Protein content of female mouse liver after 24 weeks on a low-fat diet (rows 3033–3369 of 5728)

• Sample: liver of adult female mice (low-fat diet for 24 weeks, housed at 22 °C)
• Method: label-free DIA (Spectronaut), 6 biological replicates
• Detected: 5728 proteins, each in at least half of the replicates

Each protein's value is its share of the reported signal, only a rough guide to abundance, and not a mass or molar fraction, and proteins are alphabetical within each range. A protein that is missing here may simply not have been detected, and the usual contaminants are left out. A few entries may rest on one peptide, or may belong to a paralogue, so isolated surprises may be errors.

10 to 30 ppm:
Actin-like protein 6A (Actl6a); Activator of 90 kDa heat shock protein ATPase homolog 2 (Ahsa2); tRNA endonuclease ANKZF1 (Ankzf1); Adenine nucleotide translocase lysine N-methyltransferase (Antkmt); Zinc-alpha-2-glycoprotein (Azgp1); Biogenesis of lysosome-related organelles complex 1 subunit 2 (Bloc1s2); Lys-63-specific deubiquitinase BRCC36 (Brcc3); Complement C1r-A subcomponent (C1ra).
Caveolae-associated protein 2 (Cavin2); Mitochondrial potassium channel (Ccdc51); Coiled-coil domain-containing protein 90B, mitochondrial (Ccdc90b); Cdc42 effector protein 4 (Cdc42ep4); Chromatin target of PRMT1 protein (Chtop); Probable cytosolic iron-sulfur protein assembly protein CIAO1 (Ciao1); Chloride channel CLIC-like protein 1 (Clcc1); Collagen alpha-2(V) chain (Col5a2).
COMM domain-containing protein 2 (Commd2); COMM domain-containing protein 8 (Commd8); Ubiquinone biosynthesis protein COQ4 homolog, mitochondrial (Coq4); Cytochrome c oxidase assembly protein COX16 homolog, mitochondrial (Cox16); Carboxypeptidase N subunit 2 (Cpn2); Cleavage stimulation factor subunit 2 tau variant (Cstf2t); Cytochrome P450 7B1 (Cyp7b1); Small ribosomal subunit protein mS29 (Dap3).
EH domain-containing protein 2 (Ehd2); Translation initiation factor eIF2B subunit delta (Eif2b4); ER membrane protein complex subunit 8 (Emc8); Enolase-phosphatase E1 (Enoph1); Four and a half LIM domains protein 1 (Fhl1); Peptidyl-prolyl cis-trans isomerase FKBP11 (Fkbp11); Flotillin-2 (Flot2); Ketosamine-3-kinase (Fn3krp).
Gamma-aminobutyric acid receptor-associated protein-like 2 (Gabarapl2); Guanine nucleotide-binding protein G(i) subunit alpha-2 (Gnai2); Golgi phosphoprotein 3 (Golph3); Glycerol-3-phosphate acyltransferase 3 (Gpat3); Glutathione peroxidase 3 (Gpx3); H-2 class II histocompatibility antigen, A-B alpha chain (H2-Aa); H-2 class II histocompatibility antigen, A beta chain (H2-Ab1); Hemoglobin subunit beta-H1 (Hbb-bh1).
HIG1 domain family member 1A, mitochondrial (Higd1a); Hexokinase-3 (Hk3); Heat shock 70 kDa protein 13 (Hspa13); Hsp70-binding protein 1 (Hspbp1); Huntingtin-interacting protein K (Hypk); Protein ILRUN (Ilrun); Integrin alpha-IIb (Itga2b); Inositol 1,4,5-trisphosphate-gated calcium channel ITPR1 (Itpr1).
Intersectin-2 (Itsn2); Influenza virus NS1A-binding protein homolog (Ivns1abp); Mitochondrial intermediate peptidase (Mipep); Macrophage-expressed gene 1 protein (Mpeg1); Large ribosomal subunit protein uL16m (Mrpl16); Large ribosomal subunit protein uL18m (Mrpl18); Large ribosomal subunit protein bL27m (Mrpl27); Large ribosomal subunit protein mL46 (Mrpl46).
Large ribosomal subunit protein mL49 (Mrpl49); Small ribosomal subunit protein bS18m (Mrps18c); Serine/threonine-protein kinase mTOR (Mtor); Nicastrin (Ncstn); Peptide-N(4)-(N-acetyl-beta-glucosaminyl)asparagine amidase (Ngly1); N-myc-interactor (Nmi); Nucleolar protein 58 (Nop58); Diphosphoinositol polyphosphate phosphohydrolase 1 (Nudt3).
Nuclear pore complex protein Nup107 (Nup107); Nuclear pore complex protein Nup98-Nup96 (Nup98); NTF2-related export protein 1 (Nxt1); ADP-ribose glycohydrolase OARD1 (Oard1); Oligosaccharyltransferase complex subunit OSTC (Ostc); Ubiquitin thioesterase otulin (Otulin); Succinyl-CoA:3-ketoacid coenzyme A transferase 1, mitochondrial (Oxct1); Ig heavy chain V region 345 (P18526).
Astrocytic phosphoprotein PEA-15 (Pea15); Geranylgeranyl transferase type-1 subunit beta (Pggt1b); Pinin (Pnn); Protein phosphatase 1 regulatory subunit 21 (Ppp1r21); Serine/threonine-protein phosphatase 4 catalytic subunit (Ppp4c); 5'-AMP-activated protein kinase subunit beta-1 (Prkab1); Pre-mRNA-processing factor 40 homolog A (Prpf40a); Pre-mRNA-processing factor 6 (Prpf6).
Proteasome assembly chaperone 2 (Psmg2); Prenylated Rab acceptor protein 1 (Rabac1); mRNA export factor (Rae1); Ras-related protein Rap-2c (Rap2c); Retinol dehydrogenase 14 (Rdh14); Required for excision 1-B domain-containing protein (Rex1bd); Replication factor C subunit 3 (Rfc3); Ribosomal protein S6 kinase alpha-3 (Rps6ka3).
Ras-related protein R-Ras (Rras); Serine protease inhibitor A3M (Serpina3m); Actin-histidine N-methyltransferase (Setd3); Histone-lysine N-methyltransferase SETDB1 (Setdb1); Splicing factor 3A subunit 2 (Sf3a2); Splicing factor 3B subunit 4 (Sf3b4); Nucleotide exchange factor SIL1 (Sil1); High affinity copper uptake protein 1 (Slc31a1).
Mothers against decapentaplegic homolog 1 (Smad1); Stromal membrane-associated protein 1 (Smap1); Alpha-synuclein (Snca); Sorting nexin-17 (Snx17); Serine/arginine-rich splicing factor 4 (Srsf4); Signal transducer and activator of transcription 5A (Stat5a); Stathmin-2 (Stmn2); Stimulated by retinoic acid gene 6 protein-like (Stra6l).
Transcription elongation factor SPT4-A (Supt4h1a/Supt4h1b); Antigen peptide transporter 1 (Tap1); THO complex subunit 3 (Thoc3); Mitochondrial import inner membrane translocase subunit Tim22 (Timm22); Tight junction protein 2 (Tjp2); Transmembrane protein 82 (Tmem82); Pre-rRNA-processing protein TSR2 homolog (Tsr2); NEDD8-conjugating enzyme UBE2F (Ube2f).
Ubiquitin-conjugating enzyme E2 H (Ube2h); Ubiquitin-conjugating enzyme E2 variant 2 (Ube2v2); Ubiquilin-4 (Ubqln4); Vasodilator-stimulated phosphoprotein (Vasp); Vitamin K epoxide reductase complex subunit 1-like protein 1 (Vkorc1l1); ATP-dependent zinc metalloprotease YME1L1 (Yme1l1).

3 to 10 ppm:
Mth938 domain-containing protein (Aamdc); ABC-type organic anion transporter ABCA8B (Abca8b); Tartrate-resistant acid phosphatase type 5 (Acp5); AarF domain-containing protein kinase 1 (Adck1); Arf-GAP domain and FG repeat-containing protein 2 (Agfg2); Dol-P-Glc:Glc(2)Man(9)GlcNAc(2)-PP-Dol alpha-1,2-glucosyltransferase (Alg10b); Anoctamin-10 (Ano10); Apolipoprotein D (Apod); Rho guanine nucleotide exchange factor 1 (Arhgef1); E3 ubiquitin-protein ligase ARIH1 (Arih1).
Beta-arrestin-2 (Arrb2); Arylsulfatase B (Arsb); Ankyrin repeat and SOCS box protein 13 (Asb13); Ataxin-2 (Atxn2); Pre-mRNA-splicing factor SPF27 (Bcas2); Carotenoid-cleaving dioxygenase, mitochondrial (Bco2); BH3-interacting domain death agonist (Bid); BRI3-binding protein (Bri3bp); BRO1 domain-containing protein BROX (Brox); Complement component C8 gamma chain (C8g).
Multifunctional protein CAD (Cad); Probable cysteine--tRNA ligase, mitochondrial (Cars2); Peripheral plasma membrane protein CASK (Cask); Caveolae-associated protein 1 (Cavin1); Core-binding factor subunit beta (Cbfb); Chromobox protein homolog 3 (Cbx3); Coiled-coil domain-containing protein 124 (Ccdc124); CD9 antigen (Cd9); Cytidine and dCMP deaminase domain-containing protein 1 (Cdadc1); Cyclin-dependent kinase 4 (Cdk4).
Chromodomain-helicase-DNA-binding protein 4 (Chd4); Charged multivesicular body protein 2b (Chmp2b); Cytosolic iron-sulfur assembly component 2A (Ciao2a); Anamorsin (Ciapin1); Cold-inducible RNA-binding protein (Cirbp); Cytochrome c oxidase assembly factor 3 homolog, mitochondrial (Coa3); 2-methoxy-6-polyprenyl-1,4-benzoquinol methylase, mitochondrial (Coq5); Cleavage and polyadenylation specificity factor subunit 2 (Cpsf2); Cleavage and polyadenylation specificity factor subunit 6 (Cpsf6); Crk-like protein (Crkl).
Rootletin (Crocc); C-reactive protein (Crp); Cleavage stimulation factor subunit 3 (Cstf3); C-terminal-binding protein 2 (Ctbp2); Cytochrome P450 7A1 (Cyp7a1); Dematin (Dmtn); DnaJ homolog subfamily C member 10 (Dnajc10); DnaJ homolog subfamily C member 25 (Dnajc25); DnaJ homolog subfamily C member 8 (Dnajc8); Dermatopontin (Dpt).
Dr1-associated corepressor (Drap1); D-aminoacyl-tRNA deacylase 2 (Dtd2); Eukaryotic translation initiation factor 4E-binding protein 2 (Eif4ebp2); Elastin (Eln); Echinoderm microtubule-associated protein-like 1 (Eml1); Echinoderm microtubule-associated protein-like 4 (Eml4); Endoglin (Eng); Cytosolic endo-beta-N-acetylglucosaminidase (Engase); Laforin (Epm2a); ERI1 exoribonuclease 3 (Eri3).
Extended synaptotagmin-2 (Esyt2); Exosome complex component MTR3 (Exosc6); Coagulation factor XII (F12); Fatty acid desaturase 6 (Fads6); Protein FAM98A (Fam98a); F-box only protein 3 (Fbxo3); Fetuin-B (Fetub); Folate receptor beta (Folr2); Fascin (Fscn1); GTPase-activating protein and VPS9 domain-containing protein 1 (Gapvd1).
Glycine amidinotransferase, mitochondrial (Gatm); Golgi to ER traffic protein 4 homolog (Get4); ADP-ribosylation factor-binding protein GGA1 (Gga1); G-rich sequence factor 1 (Grsf1); GTP-binding protein 1 (Gtpbp1); Guanylate cyclase soluble subunit beta-1 (Gucy1b1); Host cell factor 1 (Hcfc1); Hepatocyte growth factor-regulated tyrosine kinase substrate (Hgs); Heparan-alpha-glucosaminide N-acetyltransferase (Hgsnat); Hexokinase-1 (Hk1).
Heterogeneous nuclear ribonucleoprotein L-like (Hnrnpll); Protein Hook homolog 3 (Hook3); Heat shock factor-binding protein 1 (Hsbp1); Heat shock-related 70 kDa protein 2 (Hspa2); Immunoglobulin kappa chain variable 9-120 (Igkv9-120); Inositol polyphosphate 1-phosphatase (Inpp1); Insulin receptor (Insr); Tyrosine-protein kinase JAK1 (Jak1); Jupiter microtubule associated homolog 2 (Jpt2); Kinesin-like protein KIF1B (Kif1b).
Ragulator complex protein LAMTOR2 (Lamtor2); Delta(14)-sterol reductase LBR (Lbr); LETM1 domain-containing protein 1 (Letmd1); Lysophosphatidylcholine acyltransferase 2 (Lpcat2); Lecithin retinol acyltransferase (Lrat); Leucine-rich repeat-containing protein 7 (Lrrc7); Membrane-associated guanylate kinase, WW and PDZ domain-containing protein 1 (Magi1); m-AAA protease-interacting protein 1, mitochondrial (Maip1); Microtubule-associated protein 1S (Map1s); MAP kinase-activated protein kinase 2 (Mapkapk2).
E3 ubiquitin-protein ligase MARCHF5 (Marchf5); Mitochondrial calcium uniporter regulator 1 (Mcur1); Multiple inositol polyphosphate phosphatase 1 (Minpp1); MOB kinase activator 2 (Mob2); Molybdenum cofactor sulfurase (Mocos); Large ribosomal subunit protein uL10m (Mrpl10); Large ribosomal subunit protein uL13m (Mrpl13); Large ribosomal subunit protein bL19m (Mrpl19); Large ribosomal subunit protein uL30m (Mrpl30); Small ribosomal subunit protein uS10m (Mrps10).
Small ribosomal subunit protein uS2m (Mrps2); Small ribosomal subunit protein uS3m (Mrps24); Small ribosomal subunit protein mS35 (Mrps35); Small ribosomal subunit protein uS7m (Mrps7); Mitochondrial transcription rescue factor 1 (Mtres1); Protein MTSS 1 (Mtss1); Murinoglobulin-2 (Mug2); Myosin-14 (Myh14); Unconventional myosin-Id (Myo1d); Nectin-2 (Nectin2).
Nuclear transcription factor Y subunit beta (Nfyb); Nuclear transcription factor Y subunit gamma (Nfyc); Protein Niban 1 (Niban1); Nidogen-2 (Nid2); MKI67 FHA domain-interacting nucleolar phosphoprotein (Nifk); Nipped-B-like protein (Nipbl); Nucleolar and coiled-body phosphoprotein 1 (Nolc1); Nucleolar protein 16 (Nop16); N-acetylneuraminate lyase (Npl); Nucleoplasmin-3 (Npm3).
5'-nucleotidase (Nt5e); Nuclear pore glycoprotein p62 (Nup62); Mimecan (Ogn); ORM1-like protein 2 (Ormdl2); Protein mono-ADP-ribosyltransferase PARP12 (Parp12); Phosducin-like protein 3 (Pdcl3); Peroxisomal biogenesis factor 39 (Pex39); Phosphoribosylformylglycinamidine synthase (Pfas); PHD finger protein 20-like protein 1 (Phf20l1); Phosphorylase b kinase regulatory subunit beta (Phkb).
Phosphatidylinositol 4-kinase alpha (Pi4ka); Phosphatidylinositol 5-phosphate 4-kinase type-2 gamma (Pip4k2c); 5'-3' exonuclease PLD4 (Pld4); DNA-directed RNA polymerase II subunit RPB4 (Polr2d); DNA-directed RNA polymerases I, II, and III subunit RPABC1 (Polr2e); Protein phosphatase inhibitor 2 (Ppp1r2); Lysosomal thioesterase PPT2 (Ppt2); cAMP-dependent protein kinase catalytic subunit alpha (Prkaca); Protein arginine N-methyltransferase 5 (Prmt5); Exopolyphosphatase PRUNE1 (Prune1).
Prostamide/prostaglandin F synthase (Prxl2b); Proteasome activator complex subunit 4 (Psme4); Proteasome assembly chaperone 3 (Psmg3); Prostaglandin reductase 1 (Ptgr1); Protein tyrosine phosphatase type IVA 2 (Ptp4a2); Receptor-type tyrosine-protein phosphatase C (Ptprc); Receptor-type tyrosine-protein phosphatase F (Ptprf); Peptidyl-tRNA hydrolase 2, mitochondrial (Ptrh2); Ras-related protein Rab-3D (Rab3d); Ras-related protein Rab-4A (Rab4a).
RNA binding protein fox-1 homolog 1 (Rbfox1); RNA-binding protein 10 (Rbm10); RNA-binding protein 25 (Rbm25); RNA-binding motif protein, X chromosome (Rbmx); Retinol dehydrogenase 10 (Rdh10); Transcription factor p65 (Rela); Rho-related GTP-binding protein RhoD (Rhod); Ribonuclease 4 (Rnase4); E3 ubiquitin-protein ligase RNF5 (Rnf5); Ribulose-phosphate 3-epimerase (Rpe).
Regulation of nuclear pre-mRNA domain-containing protein 1B (Rprd1b); Ribosomal L1 domain-containing protein 1 (Rsl1d1); Nucleoporin SEH1 (Seh1l); Selenoprotein P (Selenop); Serine protease inhibitor A3N (Serpina3n); SH3 and multiple ankyrin repeat domains protein 3 (Shank3); Shootin-1 (Shtn1); Mitochondrial adenyl nucleotide antiporter SLC25A25 (Slc25a25); Solute carrier family 25 member 32 (Slc25a32); Mitochondrial outer membrane protein SLC25A46 (Slc25a46).
Acetyl-coenzyme A transporter 1 (Slc33a1); SWI/SNF-related matrix-associated actin-dependent regulator of chromatin subfamily E member 1 (Smarce1); U1 small nuclear ribonucleoprotein C (Snrpc); Vinexin (Sorbs3); C-Jun-amino-terminal kinase-interacting protein 4 (Spag9); Sulfiredoxin-1 (Srxn1); Stabilin-2 (Stab2); Stathmin (Stmn1); Syntaxin-binding protein 2 (Stxbp2); FACT complex subunit SPT16 (Supt16h).
Switch-associated protein 70 (Swap70); Protein TASOR (Tasor); TBC1 domain family member 9B (Tbc1d9b); Thiamine-triphosphatase (Thtpa); Mitochondrial import inner membrane translocase subunit Tim29 (Timm29); Tight junction protein ZO-3 (Tjp3); Transmembrane protein 177 (Tmem177); Toll-interacting protein (Tollip); Target of Myb1 membrane trafficking protein (Tom1); Mitochondrial import receptor subunit TOM40 homolog (Tomm40).
DNA topoisomerase 2-alpha (Top2a); TraB domain-containing protein (Trabd); Telomerase RNA component interacting RNase (Trir); Tetraspanin-31 (Tspan31); Tetratricopeptide repeat protein 1 (Ttc1); Protein tweety homolog 2 (Ttyh2); NEDD8-activating enzyme E1 catalytic subunit (Uba3); Ubiquitin-conjugating enzyme E2 E3 (Ube2e3/Ube2e2); Ubiquitin-like domain-containing CTD phosphatase 1 (Ublcp1); Nucleolar transcription factor 1 (Ubtf).
Protein unc-119 homolog B (Unc119b); Protein unc-45 homolog A (Unc45a); Ubiquitin carboxyl-terminal hydrolase 40 (Usp40); Vacuolar protein sorting-associated protein 52 homolog (Vps52); Vesicle transport through interaction with t-SNAREs homolog 1B (Vti1b); WD repeat-containing protein 82 (Wdr82); Z-DNA-binding protein 1 (Zbp1); Zinc finger protein-like 1 (Zfpl1); E3 ubiquitin-protein ligase ZNRF2 (Znrf2).